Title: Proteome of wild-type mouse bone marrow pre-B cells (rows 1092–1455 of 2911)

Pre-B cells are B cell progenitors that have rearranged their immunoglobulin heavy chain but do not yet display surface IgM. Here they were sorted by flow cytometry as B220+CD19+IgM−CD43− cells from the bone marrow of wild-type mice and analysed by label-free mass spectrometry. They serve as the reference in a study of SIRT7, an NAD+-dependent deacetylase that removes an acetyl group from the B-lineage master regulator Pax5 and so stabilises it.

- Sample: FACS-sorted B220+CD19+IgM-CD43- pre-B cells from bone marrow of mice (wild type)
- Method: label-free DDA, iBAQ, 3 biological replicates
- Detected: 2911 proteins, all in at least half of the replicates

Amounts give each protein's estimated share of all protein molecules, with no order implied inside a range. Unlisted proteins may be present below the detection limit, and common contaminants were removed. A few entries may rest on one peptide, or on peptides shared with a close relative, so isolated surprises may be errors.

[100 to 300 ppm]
- Abce1, ATP-binding cassette sub-family E member 1
- Acat2, Acetyl-CoA acetyltransferase, cytosolic
- Acbd3, Golgi resident protein GCP60
- Arf4, ADP-ribosylation factor 4
- Arhgap25, Rho GTPase-activating protein 25
- Arhgef1, Rho guanine nucleotide exchange factor 1
- Atp1a1, Sodium/potassium-transporting ATPase subunit alpha-1
- Atp2a3, Sarcoplasmic/endoplasmic reticulum calcium ATPase 3
- Atp6v1a, V-type proton ATPase catalytic subunit A
- Atp6v1f, V-type proton ATPase subunit F
- Bach2, Transcription regulator protein BACH2
- Ccdc25, Coiled-coil domain-containing protein 25
- Cggbp1, CGG triplet repeat-binding protein 1
- Chchd3, MICOS complex subunit Mic19
- Chd4, Chromodomain-helicase-DNA-binding protein 4
- Cherp, Calcium homeostasis endoplasmic reticulum protein
- Ciao2b, Cytosolic iron-sulfur assembly component 2B
- Cnn2, Calponin-2
- Cnpy2, Protein canopy homolog 2
- Copa, Coatomer subunit alpha
- Copb2, Coatomer subunit beta'
- Cops3, COP9 signalosome complex subunit 3
- Cox7a2l, Cytochrome c oxidase subunit 7A2-like, mitochondrial
- Crlf3, Cytokine receptor-like factor 3
- Csde1, Cold shock domain-containing protein E1
- Cstf1, Cleavage stimulation factor subunit 1
- Cstf3, Cleavage stimulation factor subunit 3
- Cwc27, Spliceosome-associated protein CWC27 homolog
- Dcun1d1, DCN1-like protein 1
- Ddi2, Protein DDI1 homolog 2
- Ebf1, Transcription factor COE1
- Ehd4, EH domain-containing protein 4
- Emd, Emerin
- Exosc8, Exosome complex component RRP43
- Fam50a, Protein FAM50A
- Gabpb2, GA-binding protein subunit beta-2
- Gars1, Glycine--tRNA ligase
- Gpx4, Phospholipid hydroperoxide glutathione peroxidase GPX4
- Gtf2b, Transcription initiation factor IIB
- Hmgcl, Hydroxymethylglutaryl-CoA lyase, mitochondrial
- Hspa14, Heat shock 70 kDa protein 14
- Kpna4, Importin subunit alpha-3
- Lamtor1, Ragulator complex protein LAMTOR1
- Lima1, LIM domain and actin-binding protein 1
- Lsm4, U6 snRNA-associated Sm-like protein LSm4
- M6pr, Cation-dependent mannose-6-phosphate receptor
- Map2k1, Dual specificity mitogen-activated protein kinase kinase 1
- Mob1a/Mob1b, MOB kinase activator 1A
- Mturn, Maturin
- Ndufa10, NADH dehydrogenase [ubiquinone] 1 alpha subcomplex subunit 10, mitochondrial
- Ndufa2, NADH dehydrogenase [ubiquinone] 1 alpha subcomplex subunit 2
- Ndufa5, NADH dehydrogenase [ubiquinone] 1 alpha subcomplex subunit 5
- Nnt, NAD(P) transhydrogenase, mitochondrial
- Nup35, Nucleoporin NUP35
- Nup85, Nuclear pore complex protein Nup85
- Nxf1, Nuclear RNA export factor 1
- Pafah1b2, Platelet-activating factor acetylhydrolase IB subunit alpha2
- Pdcl3, Phosducin-like protein 3
- Pgm2, Phosphopentomutase
- Pgm2l1, Glucose 1,6-bisphosphate synthase
- Plaa, Phospholipase A-2-activating protein
- Pole3, DNA polymerase epsilon subunit 3
- Polr2d, DNA-directed RNA polymerase II subunit RPB4
- Pou2f1, POU domain, class 2, transcription factor 1
- Psmd5, 26S proteasome non-ATPase regulatory subunit 5
- Psme3ip1, PSME3-interacting protein
- Ptpn1, Tyrosine-protein phosphatase non-receptor type 1
- Purb, Transcriptional regulator protein Pur-beta
- Rsrc2, Arginine/serine-rich coiled-coil protein 2
- S100a11, Protein S100-A11
- Safb, Scaffold attachment factor B1
- Sap30bp, SAP30-binding protein
- Sart3, Spliceosome associated factor 3, U4/U6 recycling protein
- Seh1l, Nucleoporin SEH1
- Slc16a1, Monocarboxylate transporter 1
- Smchd1, Structural maintenance of chromosomes flexible hinge domain-containing protein 1
- Srsf9, Serine/arginine-rich splicing factor 9
- Sucla2, Succinate--CoA ligase [ADP-forming] subunit beta, mitochondrial
- Syap1, Synapse-associated protein 1
- Tfrc, Transferrin receptor protein 1
- Thumpd1, THUMP domain-containing protein 1
- Tuba4a, Tubulin alpha-4A chain
- Ubap2l, Ubiquitin-associated protein 2-like
- Ube2c, Ubiquitin-conjugating enzyme E2 C
- Ube2v1, Ubiquitin-conjugating enzyme E2 variant 1
- Wdr5, WD repeat-containing protein 5
- Wtap, Pre-mRNA-splicing regulator WTAP

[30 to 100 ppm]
- Aars1, Alanine--tRNA ligase, cytoplasmic
- Abcf1, ATP-binding cassette sub-family F member 1
- Acaa1a/Acaa1b, 3-ketoacyl-CoA thiolase A, peroxisomal
- Acadvl, Very long-chain specific acyl-CoA dehydrogenase, mitochondrial
- Acot2/Acot1, Acyl-coenzyme A thioesterase 2, mitochondrial
- Add1, Alpha-adducin
- Adprs, ADP-ribosylhydrolase ARH3
- Adss1, Adenylosuccinate synthetase isozyme 1
- Afg2a, ATPase family gene 2 protein homolog A
- Aifm1, Apoptosis-inducing factor 1, mitochondrial
- Aimp2, Aminoacyl tRNA synthase complex-interacting multifunctional protein 2
- Alad, Delta-aminolevulinic acid dehydratase
- Aldh1b1, Aldehyde dehydrogenase X, mitochondrial
- Ankrd44, Serine/threonine-protein phosphatase 6 regulatory ankyrin repeat subunit B
- Anxa7, Annexin A7
- Ap1m1, AP-1 complex subunit mu-1
- Ap2b1, AP-2 complex subunit beta
- Aprt, Adenine phosphoribosyltransferase
- Arfgap1, ADP-ribosylation factor GTPase-activating protein 1
- Arhgap1, Rho GTPase-activating protein 1
- Arhgap45, Rho GTPase-activating protein 45
- Arid1a, AT-rich interactive domain-containing protein 1A
- Arl1, ADP-ribosylation factor-like protein 1
- Armc10, Armadillo repeat-containing protein 10
- As3mt, Arsenite methyltransferase
- Atf1, Cyclic AMP-dependent transcription factor ATF-1
- Atg3, Ubiquitin-like-conjugating enzyme ATG3
- Atxn2l, Ataxin-2-like protein
- Cad, Multifunctional protein CAD
- Capn1, Calpain-1 catalytic subunit
- Capns1, Calpain small subunit 1
- Casp8, Caspase-8
- Ccdc124, Coiled-coil domain-containing protein 124
- Ccdc134, Coiled-coil domain-containing protein 134
- Cdv3, Protein CDV3
- Chrac1, Chromatin accessibility complex protein 1
- Ciapin1, Anamorsin
- Clpp, ATP-dependent Clp protease proteolytic subunit, mitochondrial
- Cnot3, CCR4-NOT transcription complex subunit 3
- Cnot9, CCR4-NOT transcription complex subunit 9
- Copg1, Coatomer subunit gamma-1
- Cops6, COP9 signalosome complex subunit 6
- Cops7b, COP9 signalosome complex subunit 7b
- Cpm, Carboxypeptidase M
- Cpsf3, Cleavage and polyadenylation specificity factor subunit 3
- Ctsb, Cathepsin B
- Ctss, Cathepsin S
- Cutc, Copper homeostasis protein cutC homolog
- Cybc1, Cytochrome b-245 chaperone 1
- Czib, CXXC motif containing zinc binding protein
- Dcaf7, DDB1- and CUL4-associated factor 7
- Dcp1a, mRNA-decapping enzyme 1A
- Dctn1, Dynactin subunit 1
- Ddost, Dolichyl-diphosphooligosaccharide--protein glycosyltransferase 48 kDa subunit
- Diablo, Diablo IAP-binding mitochondrial protein
- Dlat, Dihydrolipoyllysine-residue acetyltransferase component of pyruvate dehydrogenase complex, mitochondrial
- Dnajb1, DnaJ homolog subfamily B member 1
- Dnm2, Dynamin-2
- Dnmt1, DNA (cytosine-5)-methyltransferase 1
- Dock2, Dedicator of cytokinesis protein 2
- Dock8, Dedicator of cytokinesis protein 8
- Dok3, Docking protein 3
- Dync1h1, Cytoplasmic dynein 1 heavy chain 1
- Dync1i2, Cytoplasmic dynein 1 intermediate chain 2
- Dync1li1, Cytoplasmic dynein 1 light intermediate chain 1
- Eefsec, Selenocysteine-specific elongation factor
- Ehd1, EH domain-containing protein 1
- Eif2s2, Eukaryotic translation initiation factor 2 subunit 2
- Eif4g1, Eukaryotic translation initiation factor 4 gamma 1
- Eif4g2, Eukaryotic translation initiation factor 4 gamma 2
- Eif5, Eukaryotic translation initiation factor 5
- Eml4, Echinoderm microtubule-associated protein-like 4
- Eny2, Transcription and mRNA export factor ENY2
- Eps15, Epidermal growth factor receptor substrate 15
- Esd, S-formylglutathione hydrolase
- Exosc4, Exosome complex component RRP41
- Exosc7, Exosome complex exonuclease RRP42
- Fam98b, Protein FAM98B
- Farsa, Phenylalanine--tRNA ligase alpha subunit
- Farsb, Phenylalanine--tRNA ligase beta subunit
- G3bp2, Ras GTPase-activating protein-binding protein 2
- Gabpb1, GA-binding protein subunit beta-1
- Gclc, Glutamate--cysteine ligase catalytic subunit
- Gfus, GDP-L-fucose synthase
- Gins2, DNA replication complex GINS protein PSF2
- Gins3, DNA replication complex GINS protein PSF3
- Gltp, Glycolipid transfer protein
- Glyr1, Cytokine-like nuclear factor N-PAC
- Gm2a, Ganglioside GM2 activator
- Gmeb2, Glucocorticoid modulatory element-binding protein 2
- Gnas, Guanine nucleotide-binding protein G(s) subunit alpha isoforms short
- Gsn, Gelsolin
- Gstm1, Glutathione S-transferase Mu 1
- Gtf2f2, General transcription factor IIF subunit 2
- H2-DMa, Class II histocompatibility antigen, M alpha chain
- Hat1, Histone acetyltransferase type B catalytic subunit
- Hexim1, Protein HEXIM1
- Hikeshi, Protein Hikeshi
- Hip1r, Huntingtin-interacting protein 1-related protein
- Hmbs, Porphobilinogen deaminase
- Hp1bp3, Heterochromatin protein 1-binding protein 3
- Hvcn1, Voltage-gated hydrogen channel 1
- Iars1, Isoleucine--tRNA ligase, cytoplasmic
- Ifi35, Interferon-induced 35 kDa protein homolog
- Ift22, Intraflagellar transport protein 22 homolog
- Igbp1, Immunoglobulin-binding protein 1
- Isoc1, Isochorismatase domain-containing protein 1
- Lars1, Leucine--tRNA ligase, cytoplasmic
- Lnpep, Leucyl-cystinyl aminopeptidase
- Lonp1, Lon protease homolog, mitochondrial
- Lpxn, Leupaxin
- Lrrc59, Leucine-rich repeat-containing protein 59
- Lrrfip1, Leucine-rich repeat flightless-interacting protein 1
- Luc7l, Putative RNA-binding protein Luc7-like 1
- Mad2l1, Mitotic spindle assembly checkpoint protein MAD2A
- Mak16, Protein MAK16 homolog
- Mars1, Methionine--tRNA ligase, cytoplasmic
- Me2, NAD-dependent malic enzyme, mitochondrial
- Mlec, Malectin
- Mndal, Myeloid cell nuclear differentiation antigen-like protein
- Msh6, DNA mismatch repair protein Msh6
- Mtch2, Mitochondrial carrier homolog 2
- Mtrex, Exosome RNA helicase MTR4
- Mtx2, Metaxin-2
- Myo1g, Unconventional myosin-Ig
- Naa50, N-alpha-acetyltransferase 50
- Napg, Gamma-soluble NSF attachment protein
- Naxe, NAD(P)H-hydrate epimerase
- Ncapd2, Condensin complex subunit 1
- Ncbp2, Nuclear cap-binding protein subunit 2
- Ncbp3, Nuclear cap-binding protein subunit 3
- Ncoa5, Nuclear receptor coactivator 5
- Ndufb10, NADH dehydrogenase [ubiquinone] 1 beta subcomplex subunit 10
- Ndufb9, NADH dehydrogenase [ubiquinone] 1 beta subcomplex subunit 9
- Ndufc2, NADH dehydrogenase [ubiquinone] 1 subunit C2
- Ndufv1, NADH dehydrogenase [ubiquinone] flavoprotein 1, mitochondrial
- Necap2, Adaptin ear-binding coat-associated protein 2
- Nit2, Omega-amidase NIT2
- Nmi, N-myc-interactor
- Nosip, Nitric oxide synthase-interacting protein
- Nrbp1, Nuclear receptor-binding protein
- Nrdc, Nardilysin
- Nsf, Vesicle-fusing ATPase
- Nup133, Nuclear pore complex protein Nup133
- Nup155, Nuclear pore complex protein Nup155
- Nup210, Nuclear pore membrane glycoprotein 210
- Nup37, Nucleoporin Nup37
- Nup43, Nucleoporin Nup43
- Ogt, UDP-N-acetylglucosamine--peptide N-acetylglucosaminyltransferase 110 kDa subunit
- Ola1, Obg-like ATPase 1
- Oxsr1, Serine/threonine-protein kinase OSR1
- P01878, Ig alpha chain C region
- Paf1, RNA polymerase II-associated factor 1 homolog
- Paip2, Polyadenylate-binding protein-interacting protein 2
- Pdcd10, Programmed cell death protein 10
- Pde2a, cGMP-dependent 3',5'-cyclic phosphodiesterase
- Pds5a, Sister chromatid cohesion protein PDS5 homolog A
- Pex19, Peroxisomal biogenesis factor 19
- Pgrmc1, Membrane-associated progesterone receptor component 1
- Plekhf2, Pleckstrin homology domain-containing family F member 2
- Plin3, Perilipin-3
- Plrg1, Pleiotropic regulator 1
- Pola2, DNA polymerase alpha subunit B
- Poldip3, Polymerase delta-interacting protein 3
- Pole4, DNA polymerase epsilon subunit 4
- Polr2a, DNA-directed RNA polymerase II subunit RPB1
- Polr2b, DNA-directed RNA polymerase II subunit RPB2
- Ppif, Peptidyl-prolyl cis-trans isomerase F, mitochondrial
- Ppil3, Peptidyl-prolyl cis-trans isomerase-like 3
- Ppil4, Peptidyl-prolyl cis-trans isomerase-like 4
- Ppp1cb, Serine/threonine-protein phosphatase PP1-beta catalytic subunit
- Ppp1cc, Serine/threonine-protein phosphatase PP1-gamma catalytic subunit
- Ppp1r12a, Protein phosphatase 1 regulatory subunit 12A
- Ppp3ca, Protein phosphatase 3 catalytic subunit alpha
- Ppp4c, Serine/threonine-protein phosphatase 4 catalytic subunit
- Ppp4r3a, Serine/threonine-protein phosphatase 4 regulatory subunit 3A
- Ppp6c, Serine/threonine-protein phosphatase 6 catalytic subunit
- Ppwd1, Peptidylprolyl isomerase domain and WD repeat-containing protein 1
- Prkcd, Protein kinase C delta type
- Prmt5, Protein arginine N-methyltransferase 5
- Prp4k, Serine/threonine-protein kinase PRP4 homolog
- Prpf38b, Pre-mRNA-splicing factor 38B
- Prpsap2, Phosphoribosyl pyrophosphate synthase-associated protein 2
- Prrc1, Protein PRRC1
- Psmd9, 26S proteasome non-ATPase regulatory subunit 9
- Ptgr2, Prostaglandin reductase 2
- Ptk2b, Protein-tyrosine kinase 2-beta
- Ptpn11, Tyrosine-protein phosphatase non-receptor type 11
- Ptrhd1, Putative peptidyl-tRNA hydrolase PTRHD1
- Pygb, Glycogen phosphorylase, brain form
- Q3TQI7, Splicing factor C9orf78 homolog
- Qars1, Glutamine--tRNA ligase
- Rab18, Ras-related protein Rab-18
- Rab8a, Ras-related protein Rab-8A
- Ranbp2, E3 SUMO-protein ligase RanBP2
- Rbm10, RNA-binding protein 10
- Rbm7, RNA-binding protein 7
- Rbmxl1, RNA binding motif protein, X-linked-like-1
- Rcn2, Reticulocalbin-2
- Rfc5, Replication factor C subunit 5
- Rfk, Riboflavin kinase
- Rgs10, Regulator of G-protein signaling 10
- Rpl18a, Large ribosomal subunit protein eL20
- Rps9, Small ribosomal subunit protein uS4
- Rragc/Rragd, Ras-related GTP-binding protein C
- Rtf1, RNA polymerase-associated protein RTF1 homolog
- S100a13, Protein S100-A13
- Sart1, U4/U6.U5 tri-snRNP-associated protein 1
- Selenof, Selenoprotein F
- Sh3gl1, Endophilin-A2
- Smarca4, SWI/SNF-related matrix-associated actin-dependent regulator of chromatin subfamily A member 4
- Smarcd1, SWI/SNF-related matrix-associated actin-dependent regulator of chromatin subfamily D member 1
- Smarcd2, SWI/SNF-related matrix-associated actin-dependent regulator of chromatin subfamily D member 2
- Snx12, Sorting nexin-12
- Snx6, Sorting nexin-6
- Snx9, Sorting nexin-9
- Son, Protein SON
- Sp100, Nuclear autoantigen Sp-100
- Spcs2, Signal peptidase complex subunit 2
- Srek1, Splicing regulatory glutamine/lysine-rich protein 1
- Srrm1, Serine/arginine repetitive matrix protein 1
- Srrm2, Serine/arginine repetitive matrix protein 2
- Ssna1, Microtubule nucleation factor SSNA1
- Stat3, Signal transducer and activator of transcription 3
- Stoml2, Stomatin-like protein 2, mitochondrial
- Strn, Striatin
- Stx7, Syntaxin-7
- Suclg2, Succinate--CoA ligase [GDP-forming] subunit beta, mitochondrial
- Sun2, SUN domain-containing protein 2
- Swi5, DNA repair protein SWI5 homolog
- Tapbp, Tapasin
- Tars1, Threonine--tRNA ligase 1, cytoplasmic
- Tbcb, Tubulin-folding cofactor B
- Tbl1x, F-box-like/WD repeat-containing protein TBL1X
- Tbl1xr1, F-box-like/WD repeat-containing protein TBL1XR1
- Terf2ip, Telomeric repeat-binding factor 2-interacting protein 1
- Tfam, Transcription factor A, mitochondrial
- Tfeb, Transcription factor EB
- Thoc1, THO complex subunit 1
- Thoc3, THO complex subunit 3
- Thoc7, THO complex subunit 7 homolog
- Tnpo1, Transportin-1
- Tomm22, Mitochondrial import receptor subunit TOM22 homolog
- Tomm40, Mitochondrial import receptor subunit TOM40 homolog
- Top2a, DNA topoisomerase 2-alpha
- Top2b, DNA topoisomerase 2-beta
- Tsfm, Elongation factor Ts, mitochondrial
- Tsr2, Pre-rRNA-processing protein TSR2 homolog
- Ttc1, Tetratricopeptide repeat protein 1
- Ttc33, Tetratricopeptide repeat protein 33
- Tubg1/Tubg2, Tubulin gamma-1 chain
- Txn2, Thioredoxin, mitochondrial
- Txnrd1, Thioredoxin reductase 1, cytoplasmic
- U2surp, U2 snRNP-associated SURP motif-containing protein
- Uba5, Ubiquitin-like modifier-activating enzyme 5
- Ube2h, Ubiquitin-conjugating enzyme E2 H
- Ublcp1, Ubiquitin-like domain-containing CTD phosphatase 1
- Ubqln2, Ubiquilin-2
- Ubxn7, UBX domain-containing protein 7
- Ugp2, UTP--glucose-1-phosphate uridylyltransferase
- Upf1, Regulator of nonsense transcripts 1
- Uqcrfs1, Cytochrome b-c1 complex subunit Rieske, mitochondrial
- Uso1, General vesicular transport factor p115
- Usp39, Ubiquitin carboxyl-terminal hydrolase 39
- Vamp4, Vesicle-associated membrane protein 4
- Vapa, Vesicle-associated membrane protein-associated protein A
- Vav1, Proto-oncogene vav
- Vbp1, Prefoldin subunit 3
- Vps29, Vacuolar protein sorting-associated protein 29
- Was, Actin nucleation-promoting factor WAS
- Wbp11, WW domain-binding protein 11
- Wdhd1, WD repeat and HMG-box DNA-binding protein 1
- Wdr77, Methylosome protein WDR77
- Wdr82, WD repeat-containing protein 82
- Xpnpep1, Xaa-Pro aminopeptidase 1
- Yars1, Tyrosine--tRNA ligase, cytoplasmic
- Zc3h11a, Zinc finger CCCH domain-containing protein 11A